# BT_2624 DUF4361 domain-containing protein in Bacteroides thetaiotaomicron

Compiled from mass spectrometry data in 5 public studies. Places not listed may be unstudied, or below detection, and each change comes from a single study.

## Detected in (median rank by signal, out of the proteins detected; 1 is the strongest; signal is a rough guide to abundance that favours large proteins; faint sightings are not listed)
• cultured cells; #860 of 1800 (2 studies, 450 to 1300)
• cultured cells (Bacteroides thetaiotaomicron with Agathobacter rectalis); #1200 of 2000 (1 study)

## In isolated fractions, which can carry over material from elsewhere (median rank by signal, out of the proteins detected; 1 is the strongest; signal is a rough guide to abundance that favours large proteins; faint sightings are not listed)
• cultured cells, outer membrane vesicles; #150 of 760 (1 study)

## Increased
• mucin vs glucose as sole carbon source, in Bacteroides thetaiotaomicron VPI-5482 cultures in minimal medium: quantified only in Mucin (n=3)
• yeast protein vs glucose as sole carbon source, in Bacteroides thetaiotaomicron VPI-5482 cultures in minimal medium: quantified only in Yeast protein (n=3)
• co-culture with Agathobacter rectalis vs mono-culture, in Bacteroides thetaiotaomicron grown anaerobically in mGAM medium: 1.5× (n=4)
• rokA (glucokinase) deletion vs wild type, in whole cells of Bacteroides thetaiotaomicron VPI-5482: 5.2× (n=5)
• rokA deletion in ppGpp0 background vs ppGpp0 alone, in whole cells of Bacteroides thetaiotaomicron VPI-5482: 15× (n=6)

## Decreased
• egg-white protein vs yeast protein as sole carbon source, in Bacteroides thetaiotaomicron VPI-5482 cultures in minimal medium: 31× (n=4)
• glucose-6-phosphate dehydrogenase (BT1221) deletion vs wild type, in outer membrane vesicles from cultures of Bacteroides thetaiotaomicron VPI-5482: 5.3× (n=5)
• BT1221 (G6PDH) deletion vs wild type, in whole cells of Bacteroides thetaiotaomicron VPI-5482: 2.5× (n=6)